Cfd Complement factor D in Mus musculus [P03953]

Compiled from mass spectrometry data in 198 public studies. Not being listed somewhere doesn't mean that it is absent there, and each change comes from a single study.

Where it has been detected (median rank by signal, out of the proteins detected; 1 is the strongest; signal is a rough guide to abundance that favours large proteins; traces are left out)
- urine: no. 7 of 420 (9 studies, middle half 7 to 16)
- ascites: no. 50 of 1500 (2 studies, 36 to 64)
- cerebrospinal fluid: no. 60 of 900 (8 studies, middle half 51 to 74)
- epididymal white adipose tissue: no. 170 of 6200 (3 studies, 110 to 200)
- afferent mesenteric lymph: no. 44 of 330 (1 study)
- efferent mesenteric lymph: no. 49 of 350 (1 study)
- gonadal white adipose tissue: no. 88 of 1000 (1 study)
- blood plasma: no. 68 of 450 (18 studies, middle half 62 to 80)
- tendon: no. 170 of 2300 (1 study)
- bronchoalveolar lavage fluid: no. 67 of 320 (5 studies, 45 to 260)
- blood serum: no. 80 of 350 (7 studies, 36 to 200)
- blood plasma (Mus musculus with Candida albicans): no. 110 of 450 (1 study)
- synovial fluid: no. 230 of 2000 (1 study)
- subcutaneous adipose tissue: no. 550 of 6200 (2 studies, 320 to 780)
- peritoneal fluid: no. 92 of 160 (1 study)
- visceral adipose tissue: no. 590 of 6300 (2 studies, 220 to 970)
- subcutaneous white adipose tissue: no. 640 of 6100 (3 studies, 130 to 860)
- gonadal adipose tissue: no. 790 of 6400 (1 study)
- brain interstitial fluid: no. 220 of 510 (1 study)
- adipose tissue: no. 860 of 6500 (1 study)
- brown adipose tissue: no. 890 of 4600 (7 studies, 570 to 1900)
- right atrium: no. 980 of 5500 (1 study)
- left atrium: no. 1000 of 5500 (1 study)
- soleus muscle: no. 1000 of 4200 (5 studies, 420 to 3300)
- seminal vesicle: no. 380 of 560 (1 study)
- triceps brachii muscle: no. 710 of 2000 (1 study)
- saliva: no. 850 of 2700 (1 study)
- rectus femoris muscle: no. 860 of 2700 (1 study)
- orthotopic ovarian tumor: no. 540 of 930 (1 study)
- quadriceps muscle: no. 1300 of 4200 (2 studies, 1200 to 1400)
- thoracic aorta: no. 1800 of 7900 (1 study)
- sciatic nerve: no. 1600 of 5500 (6 studies, 450 to 2300)
- back skin: no. 1300 of 3600 (1 study)
- gastrocnemius muscle: no. 1200 of 3000 (4 studies, 550 to 2100)
- skeletal muscle: no. 1400 of 3700 (8 studies, middle half 1100 to 1700)
- lung tumor: no. 1500 of 4400 (1 study)
- lung: no. 1800 of 6000 (16 studies, middle half 1300 to 2600)
- tibialis anterior muscle: no. 1100 of 2000 (1 study)
- heart: no. 1600 of 4200 (21 studies, middle half 1000 to 2500)
- kidney (Mus musculus with Mouse kidney parvovirus): no. 1200 of 2100 (1 study)
- heart left ventricle: no. 1400 of 2900 (4 studies, 940 to 3100)
- colonic mucus: no. 1000 of 1500 (1 study)
- skin: no. 1400 of 2700 (3 studies, 640 to 2800)
- bone marrow: no. 2400 of 7600 (2 studies, 1600 to 3200)
- cecum: no. 1800 of 4200 (1 study)
- right ventricle: no. 2000 of 5000 (2 studies, 1400 to 2600)
- neuroblastoma tumor: no. 2600 of 8200 (2 studies, 1300 to 3900)
- aorta: no. 1800 of 4000 (4 studies, 300 to 2400)
- left ventricle: no. 2000 of 4900 (4 studies, 1200 to 2800)
- peritoneal macrophages: no. 2400 of 6800 (1 study)
- forepaw: no. 1800 of 3500 (1 study)
- small intestine: no. 2600 of 6900 (1 study)
- dorsal root ganglion: no. 3100 of 8800 (2 studies, 2800 to 3400)
- intestine: no. 3000 of 8000 (1 study)
- thymus: no. 3200 of 7900 (2 studies)
- jejunum: no. 3200 of 7600 (2 studies, 2300 to 4100)
- ovary: no. 3100 of 6900 (2 studies, 2600 to 3500)
- pancreas: no. 3200 of 7400 (2 studies, 2900 to 3500)
- paw skin: no. 3100 of 6900 (2 studies, 1600 to 4500)
- sublingual gland: no. 2400 of 3900 (1 study)
- kidney: no. 3100 of 6300 (12 studies, middle half 2000 to 3700)
- liver: no. 3100 of 5600 (28 studies, middle half 2500 to 3600)
- diaphragm: no. 3300 of 6100 (1 study)
- testis: no. 3700 of 7800 (4 studies, 2600 to 4700)
- colon: no. 4000 of 8800 (3 studies, 1900 to 4700)
- hypothalamus: no. 3500 of 6300 (3 studies, 2000 to 3900)
- stomach: no. 4200 of 8000 (2 studies, 2900 to 5400)
- gonadal white adipocytes: no. 4100 of 7600 (1 study)
- spleen: no. 4400 of 8200 (6 studies, 3200 to 5700)
- hippocampus: no. 4000 of 6800 (1 study)
- proximal colon: no. 3700 of 5900 (1 study)
- ileum: no. 4200 of 6100 (1 study)
- mammary xenograft tumor (Homo sapiens with Mus musculus): no. 5500 of 8100 (1 study)
- brain: no. 6200 of 9900 (1 study)

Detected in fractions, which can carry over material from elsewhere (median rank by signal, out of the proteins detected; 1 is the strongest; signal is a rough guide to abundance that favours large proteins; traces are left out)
- blood plasma, extracellular vesicles: no. 44 of 1200 (2 studies, 26 to 62)
- blood serum, glycoprotein enrichment: no. 34 of 600 (1 study)
- blood serum, depleted of abundant proteins: no. 48 of 570 (3 studies, 47 to 80)
- adipocytes, extracellular vesicles: no. 100 of 1800 (1 study)
- blood plasma, depleted of abundant proteins: no. 43 of 180 (1 study)
- blood serum, HDL: no. 96 of 610 (1 study)
- blood serum, VLDL: no. 150 of 960 (1 study)
- gonadal white adipocytes, culture medium: no. 1300 of 6900 (1 study)

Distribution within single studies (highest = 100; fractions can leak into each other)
- kidney 100, liver 68, brain 19
- gonadal adipose tissue 100, subcutaneous white adipose tissue 89, skeletal muscle 30, heart 25, down to brain 3
- sciatic nerve 100, paw skin 28, dorsal root ganglion 11, dorsal spinal cord 3

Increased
- day 17 vs day 11 [amniotic fluid of mouse fetuses]: 4.1× (n=3)
- voluntary wheel running vs sedentary, female mice at ZT4 [biceps femoris muscle of young mice]: 1.6× (n=3)
- caloric restriction vs control diet [blood plasma of UM-HET3 mice]: 1.5× (n=26)
- adenine-induced chronic kidney disease vs control diet, both vehicle-treated [tibial bone marrow of adult male C57BL/6JCrl mice]: 2× (n=5)
- unilateral ureteral obstruction vs sham operation [kidney of adult mice]: quantified only in UUO (n=5)
- ischemia-reperfusion injury vs sham, both on control diet [kidney of male mice]: 1.6× (n=3)
- NPLC0393 vs no NPLC0393, both with CCl4 [liver of male C57BL/6 mice]: 1.6× (n=3)
- bleomycin-induced fibrosis at day 28 vs healthy day 0 [lung tissue of mice]: 1.5× (n=4)
- bleomycin (21 days) vs PBS, in wild type [lung of adult C57BL/6J mice]: 1.4× (n=3)
- cerulein-induced acute pancreatitis vs sham [pancreas of mice]: 2.2× (n=6)
- old vs young [back skin of mice]: 1.6× (n=4)
- zileuton vs vehicle gel, both with imiquimod [back skin of adult mice]: 1.7× (n=6)
- cligosiban vs vehicle gel, both with imiquimod [back skin of adult mice]: 1.7× (n=6)
- anti-IL-17RA antibody vs vehicle gel, both with imiquimod [back skin of adult mice]: 1.7× (n=6)
- corneal abrasion (18 h) vs basal, in Pax6+/+ mice [tears of adult female mice]: quantified only in Female WT abraded (n=5)
- corneal abrasion (18 h) vs basal, in Pax6+/- mutant mice [tears of adult female mice]: 15× (n=5)

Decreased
- obese vs lean mice, ultracentrifugation-isolated AdEVs [adipocyte-derived extracellular vesicles from epididymal white adipose tissue of male C57BL/6J mice, isolated by ultracentrifugation]: 9.8× (n=4)
- obese vs lean mice, SEC-isolated AdEVs [adipocyte-derived extracellular vesicles from epididymal white adipose tissue of male C57BL/6J mice, isolated by size-exclusion chromatography]: 18× (n=4)
- high-fat diet vs chow diet, both without exercise [blood plasma of male C57BL/6J mice]: 2.1× (n=11)
- Candida albicans infection vs naive, in wild-type mice [blood plasma of C57BL/6J wild-type mice]: 1.9× (n=6)
- Candida albicans infection vs naive, in TCRα-deficient mice [blood plasma of TCRα-deficient mice]: 1.7× (n=6)
- yeast infection (72 h) vs naive, in wild-type mice [blood plasma of 8-week-old C57BL/6J wild-type mice]: 1.9× (n=6)
- yeast infection (72 h) vs naive, in TCRα-knockout mice [blood plasma of 8-week-old TCRα-knockout mice]: 1.7× (n=6)
- rapamycin vs control [blood plasma of UM-HET3 mice]: 1.5× (n=26)
- 5 days after Trypanosoma brucei brucei infection vs before infection, in control Black mice [blood plasma of C57BL/6 (Black) mice]: 2.6× (n=4)
- 5 days after Trypanosoma brucei brucei infection vs before infection, in haptoglobin-knockout mice [blood plasma of haptoglobin-knockout mice]: 2× (n=4)
- 12 days after Trypanosoma brucei brucei infection vs before infection, in control Black mice [blood plasma of C57BL/6 (Black) mice]: 2.3× (n=3)
- 12 days after Trypanosoma brucei brucei infection vs before infection, in haptoglobin-knockout mice [blood plasma of haptoglobin-knockout mice]: 1.9× (n=3)
- malaria-associated ARDS at 7 days post-infection vs uninfected control [serum of adult male DBA/2 mice]: 1.6× (n=4)
- malaria-associated ARDS at 9 days post-infection vs uninfected control [serum of adult male DBA/2 mice]: 2.6× (n=4)
- malaria-associated ARDS at 9 days post-infection vs uninfected control [DTT/ACN-treated serum of adult male DBA/2 mice]: 2.7× (n=4)
- malaria-associated ARDS at 9 days post-infection vs uninfected control [TCA/acetone-precipitated serum of adult male DBA/2 mice]: 3.9× (n=4)
- LPS (48 h) vs unchallenged, mannose receptor knockout mice [bronchoalveolar lavage fluid of mice]: 2.8×
- Emc3 knockout vs floxed control [brown adipose tissue of mice]: 1.7× (n=3)
- hepatocyte Tsc1 knockout vs wild type [livers of adult female mice after 24 h fasting]: 1.6× (n=4)
- hepatocyte Tsc1 knockout with RagA GTP vs wild type [livers of adult female mice after 24 h fasting]: 1.8× (n=4)
- Western diet with sugar water vs low-fat control diet [liver of adult male B6129SF1/J mice]: 3× (n=10)
- C26 tumour-bearing cachexia vs PBS control, both vehicle-treated [liver of adult male CD2F1 mice]: 1.9× (n=4)
- Adh5 knockout vs wild type, both bleomycin-treated [lung of adult C57BL/6J mice]: 1.4× (n=3)
- 24 h 2D culture of primary hepatocytes vs whole liver [primary hepatocytes isolated from liver of adult male C57BL/6NTac mice and 2D-cultured vs liver of adult male C57BL/6NTac mice]: quantified only in Liver (n=8)
- spared nerve injury vs sham surgery, 14 days after [sciatic nerve of 4-week-old female mice]: 1.5× (n=5)
- imiquimod with vehicle gel vs vehicle gel only [back skin of adult mice]: 1.5× (n=6)
- proximal tubule megalin deletion vs Cre-negative control, before cardiac arrest and CPR [24 h urine collections from adult LRP2(fl/fl);apoE-Cre mice]: 4.7× (n=2)
- high-fat diet vs control diet [visceral white adipose tissue of adult male C57BL/6 mice]: 3× (n=6)
- high-fat diet in low responders vs control diet [visceral white adipose tissue of adult male C57BL/6 mice]: 2.4× (n=6)

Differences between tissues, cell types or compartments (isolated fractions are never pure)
- dorsal spinal cord vs dorsal root ganglia [Mus musculus]: 4.1× lower (n=6)
- kidney vs brain [Mus musculus]: 5.2× higher (n=2)
- kidney vs liver, ZT4 [Mus musculus nuclear extract]: 1.8× higher (n=3)
- liver vs brain [Mus musculus]: 3.6× higher (n=2)
- lung vs liver, ZT7 [Mus musculus nuclear extract]: 2.6× higher (n=3)
- right atrium vs right ventricle [heart tissue of mice]: 1.8× higher (n=3)